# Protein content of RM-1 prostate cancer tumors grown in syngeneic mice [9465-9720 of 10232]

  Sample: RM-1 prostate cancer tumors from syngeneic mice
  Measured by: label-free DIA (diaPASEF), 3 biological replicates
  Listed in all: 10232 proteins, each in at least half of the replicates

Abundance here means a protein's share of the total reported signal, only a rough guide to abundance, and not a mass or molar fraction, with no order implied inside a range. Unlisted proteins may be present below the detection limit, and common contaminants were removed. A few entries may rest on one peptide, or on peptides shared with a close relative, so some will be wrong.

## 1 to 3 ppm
symbol	protein
Alms1	Centrosome-associated protein ALMS1
Calhm6	Calcium homeostasis modulator protein 6
Ccdc126	Coiled-coil domain-containing protein 126
Cep162	Centrosomal protein of 162 kDa
Coa6	Cytochrome c oxidase assembly factor 6 homolog
Crispld2	Cysteine-rich secretory protein LCCL domain-containing 2
Ddit4	DNA damage-inducible transcript 4 protein
F2rl1	Proteinase-activated receptor 2
Fbxo46	F-box only protein 46
Gata2	Endothelial transcription factor GATA-2
Gdf3	Growth/differentiation factor 3
Mdm1	Nuclear protein MDM1
Mtmr11	Myotubularin-related protein 11
Nacad	NAC-alpha domain-containing protein 1
Npr2	Atrial natriuretic peptide receptor 2
P01896	H-2 class I histocompatibility antigen, alpha chain
P2rx6	P2X purinoceptor 6
Paxx	Protein PAXX
Pitpnm2	Membrane-associated phosphatidylinositol transfer protein 2
Ppm1m	Protein phosphatase 1M
Rbms3	RNA-binding motif, single-stranded-interacting protein 3
Saysd1	SAYSvFN domain-containing protein 1
Sema3a	Semaphorin-3A
Slc40a1	Ferroportin
Snn	Stannin
Swsap1	ATPase SWSAP1
Ttc39a	Tetratricopeptide repeat protein 39A
Znf235	Zinc finger protein 235

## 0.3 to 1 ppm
gene	name
Aatk	Serine/threonine-protein kinase LMTK1
Abca6	ATP-binding cassette sub-family A member 6
Abcg3	ATP-binding cassette sub-family G member 3
Acan	Aggrecan core protein
Acot11	Acyl-coenzyme A thioesterase 11
Acsbg1	Long-chain-fatty-acid--CoA ligase ACSBG1
Adam2	Disintegrin and metalloproteinase domain-containing protein 2
Amotl2	Angiomotin-like protein 2
Amy1	Alpha-amylase 1
Apobec1	C->U-editing enzyme APOBEC-1
Arhgap11a	Rho GTPase-activating protein 11A
Arhgap19	Rho GTPase-activating protein 19
Arhgef37	Rho guanine nucleotide exchange factor 37
Armcx1	Armadillo repeat-containing X-linked protein 1
Asxl1	Polycomb group protein ASXL1
Atat1	Alpha-tubulin N-acetyltransferase 1
Atf3	Cyclic AMP-dependent transcription factor ATF-3
Atxn7	Ataxin-7
B3gnt9	UDP-GlcNAc:betaGal beta-1,3-N-acetylglucosaminyltransferase 9
Bbs4	BBSome complex member BBS4
Brca2	Breast cancer type 2 susceptibility protein homolog
Cables2	CDK5 and ABL1 enzyme substrate 2
Catsperg2	Cation channel sperm-associated auxiliary subunit gamma 2
Ccn4	CCN family member 4
Ccndbp1	Cyclin-D1-binding protein 1
Ccp110	Centriolar coiled-coil protein of 110 kDa
Cd209d	CD209 antigen-like protein D
Cdc6	Cell division control protein 6 homolog
Cenpm	Centromere protein M
Cfap300	Cilia- and flagella-associated protein 300
Chi3l1	Chitinase-3-like protein 1
Clca2	Calcium-activated chloride channel regulator 2
Cnih1	Protein cornichon homolog 1
Cntrob	Centrobin
Col6a6	Collagen alpha-6(VI) chain
Coprs	Coordinator of PRMT5 and differentiation stimulator
Cox6a2	Cytochrome c oxidase subunit 6A2, mitochondrial
Cracr2b	EF-hand calcium-binding domain-containing protein 4A
Cttnbp2	Cortactin-binding protein 2
Cul9	Cullin-9
Cxxc5	CXXC-type zinc finger protein 5
Cyp2d26	Cytochrome P450 2D26
Cyp39a1	24-hydroxycholesterol 7-alpha-hydroxylase
Def8	Differentially expressed in FDCP 8
Dennd2d	DENN domain-containing protein 2D
Dipk1b	Divergent protein kinase domain 1B
Dnmt3b	DNA (cytosine-5)-methyltransferase 3B
Dpep2	Dipeptidase 2
Dusp7	Dual specificity protein phosphatase 7
Dync2h1	Cytoplasmic dynein 2 heavy chain 1
Dynll2	Dynein light chain 2, cytoplasmic
Dzip1l	Cilium assembly protein DZIP1L
Ear1	Eosinophil cationic protein 1
Ednra	Endothelin-1 receptor
Efna1	Ephrin-A1
Egfl7	Epidermal growth factor-like protein 7
Eif1b	Eukaryotic translation initiation factor 1b
Elf4	ETS-related transcription factor Elf-4
Enpp3	Ectonucleotide pyrophosphatase/phosphodiesterase family member 3
Eomes	Eomesodermin homolog
Epha5	Ephrin type-A receptor 5
Ercc6	DNA excision repair protein ERCC-6
Eya1	Protein phosphatase EYA1
Fam135a	Protein FAM135A
Fas	Tumor necrosis factor receptor superfamily member 6
Fgd4	FYVE, RhoGEF and PH domain-containing protein 4
Flrt3	Leucine-rich repeat transmembrane protein FLRT3
Fmod	Fibromodulin
Fnip2	Folliculin-interacting protein 2
Frem1	FRAS1-related extracellular matrix protein 1
G2e3	G2/M phase-specific E3 ubiquitin-protein ligase
Gask1b	Golgi-associated kinase 1B
Gchfr	GTP cyclohydrolase 1 feedback regulatory protein
Gjc1	Gap junction gamma-1 protein
Gm14137	Uncharacterized protein C15orf62 homolog, mitochondrial
Gnb1l	Guanine nucleotide-binding protein subunit beta-like protein 1
Gng7	Guanine nucleotide-binding protein G(I)/G(S)/G(O) subunit gamma-7
Gpatch2l	G patch domain-containing protein 2-like
Gria4	Glutamate receptor 4
Grk5	G protein-coupled receptor kinase 5
Gulp1	PTB domain-containing engulfment adapter protein 1
H2ac20	Histone H2A type 2-C
Hebp2	Heme-binding protein 2
Helq	Helicase POLQ-like
Hipk1	Homeodomain-interacting protein kinase 1
Hps4	BLOC-3 complex member HPS4
Hspa12a	Heat shock 70 kDa protein 12A
Irgc	Interferon-inducible GTPase 5
Itgae	Integrin alpha-E
Itgb4	Integrin beta-4
Jsrp1	Junctional sarcoplasmic reticulum protein 1
Kdr	Vascular endothelial growth factor receptor 2
Kiaa1671	Uncharacterized protein KIAA1671
Kif1a	Kinesin-like protein KIF1A
Kif3c	Kinesin-like protein KIF3C
Klhl36	Kelch-like protein 36
Kmt5b	Histone-lysine N-methyltransferase KMT5B
Lama2	Laminin subunit alpha-2
Laptm5	Lysosomal-associated transmembrane protein 5
Lcmt2	tRNA wybutosine-synthesizing protein 4
Limk1	LIM domain kinase 1
Lpin3	Phosphatidate phosphatase LPIN3
Lst1	Leukocyte-specific transcript 1 protein
Ly6g	Lymphocyte antigen 6G
Mapkapk5	MAP kinase-activated protein kinase 5
Megf8	Multiple epidermal growth factor-like domains protein 8
Mettl4	N(6)-adenine-specific methyltransferase METTL4
Mier3	Mesoderm induction early response protein 3
Mindy4	Probable ubiquitin carboxyl-terminal hydrolase MINDY-4
Mlx	Max-like protein X
Mocos	Molybdenum cofactor sulfurase
Morc4	MORC family CW-type zinc finger protein 4
Ms4a3	Membrane-spanning 4-domains subfamily A member 3
Msl3	MSL complex subunit 3
Mtcl3	Microtubule cross-linking factor 3
Mterf1b/Mterf1a	Transcription termination factor 1b, mitochondrial
Myh1	Myosin-1
Mynn	Myoneurin
Myoz3	Myozenin-3
Nacc2	Nucleus accumbens-associated protein 2
Nectin3	Nectin-3
Nek1	Serine/threonine-protein kinase Nek1
Notch4	Neurogenic locus notch homolog protein 4
Npnt	Nephronectin
Nrif1	Neurotrophin receptor-interacting factor 1
Ntn1	Netrin-1
Nucks1	Nuclear ubiquitous casein and cyclin-dependent kinase substrate 1
Nudt15	Nucleotide triphosphate diphosphatase NUDT15
Nudt7	Peroxisomal coenzyme A diphosphatase NUDT7
Ocln	Occludin
Odf2	Outer dense fiber protein 2
P01674	Ig kappa chain V-III region PC 2154
P0C913	Overexpressed in colon carcinoma 1 protein homolog
P2ry6	P2Y purinoceptor 6
Pcdh12	Protocadherin-12
PcgF3	Polycomb group RING finger protein 3
Pdgfra	Platelet-derived growth factor receptor alpha
Pdss1	All trans-polyprenyl-diphosphate synthase PDSS1
Pla2g12a	Group XIIA secretory phospholipase A2
Plek2	Pleckstrin-2
Plppr2	Phospholipid phosphatase-related protein type 2
Poli	DNA polymerase iota
Poll	DNA polymerase lambda
Porcn	Protein-serine O-palmitoleoyltransferase porcupine
Ppp1r16a	Protein phosphatase 1 regulatory subunit 16A
Pram1	PML-RARA-regulated adapter molecule 1
Prss23	Serine protease 23
Pskh1	Serine/threonine-protein kinase H1
Ptp4a3	Protein tyrosine phosphatase type IVA 3
Ptpro	Receptor-type tyrosine-protein phosphatase O
Ptx3	Pentraxin-related protein PTX3
Q9CQ90	Uncharacterized protein C9orf85 homolog
Q9CWB7	Glutaredoxin-like protein C5orf63 homolog
Rab38	Ras-related protein Rab-38
Rap1gap	Rap1 GTPase-activating protein 1
Rapgef3	Rap guanine nucleotide exchange factor 3
Reck	Reversion-inducing cysteine-rich protein with Kazal motifs
Reep2	Receptor expression-enhancing protein 2
Rem2	GTP-binding protein REM 2
Rfng	Beta-1,3-N-acetylglucosaminyltransferase radical fringe
Rgcc	Regulator of cell cycle RGCC
Rhou	Rho-related GTP-binding protein RhoU
Rmi1	RecQ-mediated genome instability protein 1
Rnf10	E3 ubiquitin-protein ligase RNF10
Rnf169	E3 ubiquitin-protein ligase RNF169
Rnf41	E3 ubiquitin-protein ligase NRDP1
Robo4	Roundabout homolog 4
Ropn1l	Ropporin-1-like protein
Rtn1	Reticulon-1
Rtn4rl2	Reticulon-4 receptor-like 2
Rundc1	RUN domain-containing protein 1
Sapcd2	Suppressor APC domain-containing protein 2
Scara5	Scavenger receptor class A member 5
Sesn1	Sestrin-1
Sfi1	Protein SFI1 homolog
Sfmbt2	Scm-like with four MBT domains protein 2
Sh2d1a	SH2 domain-containing protein 1A
Shpk	Sedoheptulokinase
Shq1	Protein SHQ1 homolog
Siah2	E3 ubiquitin-protein ligase SIAH2
Six5	Homeobox protein SIX5
Slc22a4	Solute carrier family 22 member 4
Slc25a26	Mitochondrial S-adenosylmethionine carrier protein
Slc25a43	Solute carrier family 25 member 43
Slc4a11	Solute carrier family 4 member 11
Slc4a8	Electroneutral sodium bicarbonate exchanger 1
Smim1	Small integral membrane protein 1
Smim13	Small integral membrane protein 13
Smim19	Small integral membrane protein 19
Snap25	Synaptosomal-associated protein 25
Sned1	Sushi, nidogen and EGF-like domain-containing protein 1
Snrnp35	U11/U12 small nuclear ribonucleoprotein 35 kDa protein
Socs6	Suppressor of cytokine signaling 6
Spire2	Protein spire homolog 2
Spp2	Secreted phosphoprotein 24
Spry1	Protein sprouty homolog 1
Sspo	SCO-spondin
Stfa1	Stefin-1
Stfa2	Stefin-2
Stil	SCL-interrupting locus protein homolog
Tbc1d12	TBC1 domain family member 12
Tbc1d14	TBC1 domain family member 14
Tbx15	T-box transcription factor TBX15
Tepsin	AP-4 complex accessory subunit Tepsin
Tmem134	Transmembrane protein 134
Tmem17	Transmembrane protein 17
Tnfaip3	Tumor necrosis factor alpha-induced protein 3
Tpd52l1	Tumor protein D53
Ttll4	Tubulin monoglutamylase TTLL4
Ubn1	Ubinuclein-1
Vegfd	Vascular endothelial growth factor D
Vnn3	Vascular non-inflammatory molecule 3
Wbp1l	WW domain binding protein 1-like
Wdr53	WD repeat-containing protein 53
Xirp2	Xin actin-binding repeat-containing protein 2
Xylt1	Xylosyltransferase 1
Yju2b	Probable splicing factor YJU2B
Zc3h12a	Endoribonuclease ZC3H12A
Zc3h3	Zinc finger CCCH domain-containing protein 3
Zfp3	Zinc finger protein 3
Zfp30	Zinc finger protein 30
Zfpm1	Zinc finger protein ZFPM1
Znf146	Zinc finger protein OZF
Znf276	Zinc finger protein 276
Znf445	Zinc finger protein 445
Znf526	Zinc finger protein 526
Znf691	Zinc finger protein 691
Zswim1	Zinc finger SWIM domain-containing protein 1